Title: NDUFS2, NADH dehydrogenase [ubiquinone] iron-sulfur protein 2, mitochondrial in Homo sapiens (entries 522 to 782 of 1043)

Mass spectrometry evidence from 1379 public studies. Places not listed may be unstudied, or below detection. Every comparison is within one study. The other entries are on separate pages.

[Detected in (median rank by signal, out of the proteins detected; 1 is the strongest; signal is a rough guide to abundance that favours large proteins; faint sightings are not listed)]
* coronary artery endothelial cells — #1400 of 4700 (3 studies, 490 to 3000)
* MelJuSo cells — #1500 of 5000 (2 studies, 960 to 2000)
* circulating osteoprogenitor cells — #1100 of 2900 (1 study)
* ME-1 cells — #1600 of 5800 (1 study)
* Hs 578T cells — #1600 of 5600 (2 studies, 1500 to 1700)
* pancreatic stroma — #950 of 2000 (1 study)
* A431/CCKBR cells — #1300 of 3500 (1 study)
* HaCaT cells — #1200 of 3200 (8 studies, middle half 1000 to 1300)
* meibomian gland carcinoma cells — #1300 of 3800 (1 study)
* urinary bladder — #1400 of 4600 (1 study)
* intervertebral disc (Homo sapiens with Mycobacterium tuberculosis) — #790 of 1400 (1 study)
* T cells — #1300 of 3900 (6 studies, 780 to 1600)
* keratinocytes — #1400 of 4100 (6 studies, 510 to 1700)
* EBC-1 cells — #1800 of 7100 (1 study)
* endothelial colony forming cells — #1900 of 8300 (1 study)
* KM12 cells — #1600 of 5500 (2 studies, 640 to 2500)
* H1792 cells — #1200 of 2900 (1 study)
* thyroid gland — #1400 of 4100 (2 studies, 1300 to 1400)
* THP-1 cells (Homo sapiens with Mycobacterium marinum) — #1200 of 3100 (1 study)
* HFFF-TERT fibroblasts (Homo sapiens with Human betaherpesvirus 5) — #1800 of 7000 (2 studies, 1600 to 2000)
* U2OS cells — #1500 of 5000 (19 studies, middle half 1200 to 1900)
* HBEC3-KT cells — #1500 of 4600 (1 study)
* kidney endothelial cells — #2000 of 8500 (1 study)
* lung endothelial cells — #2000 of 8500 (1 study)
* dermis — #1100 of 2500 (2 studies, 940 to 1200)
* UMRC-2 cells — #1100 of 2400 (1 study)
* lymphoblastoid cells — #1300 of 3600 (2 studies, 890 to 1700)
* H1944 cells — #1100 of 2700 (1 study)
* macrophages — #1300 of 3600 (2 studies, 340 to 2300)
* Ishikawa cells — #1600 of 5400 (2 studies, 980 to 2200)
* RD cells (Homo sapiens with Enterovirus A71) — #1100 of 2600 (1 study)
* differentiated neurons — #1200 of 3200 (1 study)
* ascending colon — #1000 of 2300 (1 study)
* anus — #1100 of 2600 (1 study)
* intermediate monocytes — #1400 of 4100 (1 study)
* stem cell-derived islets — #1500 of 4700 (1 study)
* ML-2 cells — #1700 of 5800 (1 study)
* embryonic stem cells — #1900 of 7100 (6 studies, 1000 to 3100)
* bone marrow reticulocytes — #920 of 1700 (1 study)
* amnion — #1000 of 2100 (1 study)
* testis — #1700 of 5700 (1 study)
* umbilical cord blood — #1000 of 2200 (1 study)
* Jurkat cells — #1800 of 6500 (15 studies, middle half 1600 to 2200)
* CD8+ T cells — #1200 of 2800 (2 studies, 1100 to 1200)
* esophageal epithelium — #1100 of 2500 (1 study)
* SEM cells — #2000 of 8100 (1 study)
* mesangial cells — #1900 of 6800 (1 study)
* iPS cells — #1300 of 3400 (5 studies, 1200 to 1700)
* dorsolateral prefrontal cortex — #1200 of 2800 (1 study)
* SW480 cells — #1800 of 6700 (8 studies, middle half 1500 to 2200)
* SD-1 cells — #1700 of 5700 (1 study)
* Mono-Mac-6 cells — #1700 of 6000 (1 study)
* NB4 cells — #1600 of 4900 (2 studies, 1500 to 1600)
* LP-1 cells — #2000 of 8100 (1 study)
* low-density neutrophils — #1300 of 3200 (1 study)
* Capan-2 cells — #1300 of 3600 (2 studies, 1100 to 1600)
* regulatory T cells — #1300 of 3100 (1 study)
* bone marrow leukemic blasts — #1100 of 2200 (1 study)
* brain organoids (Homo sapiens with Oropouche virus) — #1600 of 5200 (1 study)
* telencephalic organoids — #1700 of 5900 (1 study)
* RPE1 cells — #1500 of 4600 (3 studies, 1200 to 1600)
* A549 cells (Homo sapiens with Severe acute respiratory syndrome coronavirus 2) — #1500 of 4100 (4 studies, 960 to 3200)
* KGN cells — #1500 of 4100 (3 studies, 1300 to 1600)
* cancer cell lines — #1900 of 6900 (2 studies, 1000 to 2800)
* ileum — #1400 of 3500 (1 study)
* UT-7 cells — #1800 of 5900 (1 study)
* skin fibroblasts — #1500 of 4100 (7 studies, 970 to 2500)
* germinal vesicle oocytes — #1800 of 6000 (1 study)
* platelets — #1400 of 3500 (5 studies, 730 to 1600)
* pluripotent stem cell-derived neurons — #1500 of 4100 (1 study)
* HPAF-II cells — #1300 of 3400 (2 studies, 1300 to 1400)
* ovary — #1400 of 3600 (2 studies, 1200 to 1500)
* A-498 cells — #2000 of 7400 (1 study)
* ovarian clear cell carcinoma cells — #1800 of 6100 (1 study)
* brain endothelial cells — #2100 of 8500 (1 study)
* synovial fibroblasts — #1800 of 6000 (1 study)
* RPTEC/TERT1 cells — #1500 of 4000 (1 study)
* sputum — #1200 of 2600 (1 study)
* liver endothelial cells — #2100 of 8400 (1 study)
* cardiac fibroblasts — #1300 of 3200 (2 studies, 1100 to 1500)
* KMS-34 cells — #1600 of 4700 (1 study)
* CHP-212 cells — #1000 of 1900 (1 study)
* AC16 cells — #1900 of 6500 (2 studies, 1400 to 2400)
* lentoid bodies — #2200 of 8700 (1 study)
* iPSC-derived astrocytes (Homo sapiens with JC polyomavirus) — #2000 of 7600 (1 study)
* Huh7 xenograft tumor (Homo sapiens with Mus musculus) — #1600 of 4400 (1 study)
* hCMEC/D3 cells — #1700 of 5500 (2 studies, 1500 to 2000)
* OPM-2 cells — #2100 of 8100 (1 study)
* CD3+ T cells — #1300 of 3100 (1 study)
* lung — #1500 of 4000 (8 studies, middle half 1100 to 1600)
* iPSC-derived cortical neurons — #1800 of 5500 (2 studies, 740 to 2800)
* honeycomb cyst airway — #1400 of 3500 (1 study)
* SET-2 cells — #1800 of 5900 (1 study)
* epidermis — #1100 of 2300 (3 studies, 580 to 1500)
* U937 cells — #1800 of 5400 (6 studies, 1300 to 2300)
* SKOV3-IP1 cells — #1900 of 6300 (1 study)
* SeAx cells — #1400 of 3500 (1 study)
* WPMY-1 cells — #1300 of 3100 (1 study)
* KARPAS-45 cells — #1400 of 3400 (1 study)
* NUGC cells — #1200 of 2200 (1 study)
* naive pluripotent stem cells — #1600 of 4300 (1 study)
* T-ALL cells — #1700 of 4800 (2 studies, 520 to 2900)
* ovarian carcinoma — #1600 of 4400 (1 study)
* cardiac endothelial cells — #2200 of 8400 (1 study)
* LX-2 cells — #2100 of 7300 (2 studies, 1600 to 2600)
* JeKo-1 cells — #1800 of 5500 (1 study)
* WI-38 cells — #1200 of 2500 (1 study)
* PC-3 and PC-3M cells — #1300 of 2600 (1 study)
* gastric tumor stroma — #970 of 1500 (1 study)
* KURAMOCHI cells — #1800 of 5100 (1 study)
* BT-20 cells — #1900 of 6000 (2 studies, 1700 to 2100)
* brainstem organoids — #1400 of 3000 (1 study)
* tumor pericytes — #1900 of 5600 (1 study)
* dental pulp stem cells — #1600 of 4400 (1 study)
* HMC3 cells — #2200 of 8100 (2 studies, 2100 to 2300)
* AsPC-1 cells — #1600 of 4000 (3 studies, 1400 to 1800)
* DLD-1 cells — #1600 of 4200 (8 studies, middle half 1400 to 1700)
* prostate tumor xenograft — #980 of 1500 (1 study)
* SW480 and SW620 cells — #1500 of 3700 (1 study)
* gingiva — #960 of 1400 (1 study)
* intervertebral disc — #950 of 1400 (1 study)
* blood outgrowth endothelial cells — #2300 of 8300 (1 study)
* HK-2 cells — #1700 of 4600 (2 studies, 1400 to 2100)
* OCI-Ly1 cells — #2300 of 7900 (1 study)
* NCI-H1568 cells — #2200 of 7200 (1 study)
* MRC-5 cells — #2000 of 5900 (1 study)
* A1847 cells — #1700 of 4400 (1 study)
* ventricular zone — #1300 of 2600 (1 study)
* mature scar — #980 of 1400 (1 study)
* SNU-423 cells — #2100 of 6600 (1 study)
* pancreatic ductal adenocarcinoma xenograft (Homo sapiens with Mus musculus) — #1400 of 2800 (1 study)
* HSB-2 cells — #1500 of 3300 (1 study)
* SW1990 cells — #2200 of 7000 (1 study)
* UM-UC-3 cells — #1700 of 4100 (2 studies, 1600 to 1800)
* glomerulus — #1100 of 1900 (3 studies, 710 to 1200)
* Caco-2 cells (Homo sapiens with Severe acute respiratory syndrome coronavirus 2) — #1900 of 5100 (4 studies, 1000 to 2500)
* MDA-MB-231 cells — #1800 of 4800 (32 studies, middle half 1200 to 2100)
* 2102Ep cells — #1500 of 3200 (1 study)
* skeletal muscle myotubes — #1600 of 3400 (2 studies, 1400 to 1700)
* EGI-1 cells — #2000 of 5800 (1 study)
* terminal ileum — #1000 of 1500 (1 study)
* SK-MEL-239 cells — #1800 of 4700 (1 study)
* monocyte-derived dendritic cells — #1200 of 2100 (1 study)
* pancreatic tumor stroma — #1200 of 1900 (1 study)
* MCF7-TR cells — #1500 of 3100 (1 study)
* femoral artery — #1600 of 3600 (1 study)
* SW48 cells — #1600 of 3400 (1 study)
* BPH1 cells — #1100 of 1600 (1 study)
* 3D bone model — #1600 of 3300 (1 study)
* MRC-5 cells (Homo sapiens with Simian adenovirus Y25 with Severe acute respiratory syndrome coronavirus 2) — #2100 of 5900 (1 study)
* olfactory mucosa — #1600 of 3300 (1 study)
* lung microvascular endothelial cells — #1800 of 4600 (1 study)
* triple-negative breast cancer cells — #1300 of 2300 (1 study)
* Huh-7 Lunet cells — #1400 of 2700 (1 study)
* colon submucosa/wall — #1500 of 3000 (1 study)
* Burkitt lymphoma tumor — #1900 of 4900 (1 study)
* oral squamous cell carcinoma — #1900 of 4600 (1 study)
* iPSC-derived midbrain progenitor cells — #2300 of 6700 (1 study)
* SGBS preadipocytes — #1400 of 2600 (1 study)
* HFF-1 cells (Homo sapiens with Monkeypox virus) — #1500 of 3000 (1 study)
* SiHa cells (Homo sapiens with Human papillomavirus type 16) — #1800 of 3900 (1 study)
* alveolar type 2 epithelial cells — #1400 of 2600 (1 study)
* pleura — #2100 of 5500 (1 study)
* low-grade serous ovarian cancer cells — #1600 of 3400 (1 study)
* LNCaP AI cells — #2300 of 6700 (1 study)
* Hs 766T cells — #1400 of 2400 (2 studies, 1300 to 1400)
* aortic endothelial cells — #2200 of 6100 (2 studies)
* THP-1 macrophages (Homo sapiens with Vaccinia virus) — #2400 of 7200 (1 study)
* coronary artery smooth muscle cells — #1700 of 3600 (2 studies, 1600 to 1800)
* trophectoderm stem cells — #1600 of 3000 (1 study)
* TIG-3 cells — #2300 of 6700 (1 study)
* P12-ICHIKAWA cells — #1600 of 3300 (1 study)
* HFFF-TERT fibroblasts — #2400 of 6900 (2 studies, 2000 to 2800)
* MKL-1 cells (Homo sapiens with Merkel cell polyomavirus) — #1800 of 3900 (1 study)
* HGEK-16 gingival keratinocytes (Homo sapiens with Aggregatibacter aphrophilus with Aggregatibacter actinomycetemcomitans) — #1700 of 3300 (1 study)
* LPS141 cells — #2300 of 6600 (1 study)
* sonicate fluid — #1500 of 2700 (1 study)
* LNCaP-abl cells — #1300 of 1900 (1 study)
* HLE-B3 cells — #2000 of 4600 (1 study)
* blood platelets — #1800 of 3700 (2 studies, 1600 to 1900)
* SCC13 cells — #1900 of 4400 (1 study)
* hTERT-BJ-5ta fibroblasts — #1400 of 2300 (1 study)
* HFFF-TERT fibroblasts (Homo sapiens with Vaccinia virus) — #2400 of 6900 (2 studies, 2000 to 2800)
* BJ-5ta cells — #2400 of 6400 (1 study)
* hepatocyte-like cells — #1700 of 3300 (1 study)
* HGEK-16 gingival keratinocytes (Homo sapiens with Aggregatibacter actinomycetemcomitans) — #1700 of 3300 (1 study)
* SUIT-2 cells — #1300 of 2100 (1 study)
* Patu-T cells — #1600 of 2800 (1 study)
* fibroblasts (Homo sapiens with Murine respirovirus) — #2500 of 7300 (1 study)
* metastatic tumor — #1400 of 2100 (1 study)
* SupT1 cells — #1400 of 2300 (1 study)
* blood neutrophils — #1900 of 4200 (6 studies, 890 to 2400)
* HGEK-16 gingival keratinocytes (Homo sapiens with Aggregatibacter aphrophilus) — #1700 of 3300 (1 study)
* podocytes — #1600 of 2900 (1 study)
* HCT-15 cells — #2300 of 5900 (2 studies, 930 to 3600)
* CCRF-CEM cells — #1800 of 3600 (1 study)
* neuroblastoma cells — #1600 of 2700 (2 studies, 1100 to 2000)
* prostate — #1500 of 2500 (3 studies, 610 to 1600)
* urothelial cells — #2600 of 7500 (1 study)
* adipose-derived stem cells — #1700 of 3100 (1 study)
* blastocyst — #2300 of 5800 (1 study)
* urothelial cells (Homo sapiens with BK polyomavirus) — #2600 of 7500 (1 study)
* neuroepithelial stem cells — #1700 of 3200 (1 study)
* SUM159PT cells — #2300 of 5600 (5 studies, 1200 to 4300)
* bone marrow mesenchymal progenitor cells — #1800 of 3500 (1 study)
* carotid atherosclerotic plaque — #2100 of 4400 (1 study)
* LGG275 astrocytoma cells — #2300 of 5300 (1 study)
* ACH-3P cells — #1600 of 2600 (1 study)
* mammary xenograft tumor (Homo sapiens with Mus musculus) — #2800 of 8100 (1 study)
* RERF-LC-KJ cells — #1800 of 3300 (1 study)
* aortic smooth muscle cells — #2300 of 5300 (1 study)
* ECRF24 cells — #1800 of 3300 (1 study)
* MDA-MB-231-LM2 cells — #2300 of 5600 (1 study)
* MOLT-16 cells — #1800 of 3400 (1 study)
* Caki-2 cells — #1800 of 3300 (1 study)
* lymphoma cell lines — #3000 of 9100 (1 study)
* H9 embryonic stem cells — #2100 of 4600 (1 study)
* pancreatic cancer cell lines — #1900 of 3500 (1 study)
* ALL-SIL cells — #1800 of 3300 (1 study)
* Caki-1 cells — #1800 of 3400 (1 study)
* HGEK-16 gingival keratinocytes — #1800 of 3100 (1 study)
* renal proximal tubular epithelial cells — #2800 of 7500 (1 study)
* frontal lobe — #1700 of 3000 (1 study)
* epidermis of skin equivalent — #1900 of 3700 (1 study)
* H1975 cells — #1800 of 3000 (1 study)
* luminal progenitor cells — #2500 of 5800 (1 study)
* renal proximal tubular epithelial cells (Homo sapiens with BK polyomavirus) — #2800 of 7500 (1 study)
* BJ fibroblasts — #1600 of 2500 (1 study)
* adipose tissue mast cells — #1800 of 3000 (1 study)
* fibroblasts (Homo sapiens with human cytomegalovirus) — #2700 of 6600 (1 study)
* skin mast cells — #1800 of 2900 (1 study)
* thrombus — #1600 of 2300 (1 study)
* neutrophils — #2400 of 5000 (1 study)
* hepatic progenitor cells — #1900 of 3400 (1 study)
* myoblasts — #2000 of 3400 (1 study)
* HPDE cells — #1700 of 2500 (1 study)
* pancreatic neuroendocrine neoplasm — #2800 of 7000 (1 study)
* epithelium overlying fibroblastic foci — #1700 of 2500 (1 study)
* HFFF2 cells — #2800 of 6700 (1 study)
* mature monocyte-derived dendritic cells (Homo sapiens with human herpesvirus 2) — #2100 of 3800 (1 study)
* myoblasts (Homo sapiens with Zika virus) — #2000 of 3300 (1 study)
* medulla oblongata — #1900 of 2900 (1 study)
* HFFF2 cells (Homo sapiens with Human betaherpesvirus 5) — #2900 of 6800 (1 study)
* NCH82 cells — #1800 of 2600 (1 study)
* stratum corneum — #2100 of 3500 (1 study)
* ACHN cells — #2100 of 3400 (1 study)
* monocyte-derived mature dendritic cells (Homo sapiens with Human alphaherpesvirus 2) — #2200 of 3900 (1 study)
* small airway — #1800 of 2600 (1 study)
* tumor — #2800 of 6200 (1 study)
* ERα-CALUX cells — #2500 of 4700 (1 study)
* ABC-1 cells — #2100 of 3300 (1 study)
* nasal mucosa — #2300 of 4000 (1 study)
* MD55A3 cells — #3200 of 7700 (1 study)
* HK-2 cells (Homo sapiens with Severe acute respiratory syndrome coronavirus 2) — #2400 of 4300 (1 study)
* BxPC-3 cells — #2200 of 3400 (2 studies)
* H226 cells — #2100 of 3100 (1 study)
* BeWo b30 cells — #2400 of 4000 (1 study)
* metastatic pancreatic ductal adenocarcinoma tumor — #3200 of 7000 (1 study)
* embryoid bodies — #3300 of 7200 (1 study)
* mature monocyte-derived dendritic cells — #2400 of 3800 (1 study)
* choroid plexus organoids — #3100 of 6300 (1 study)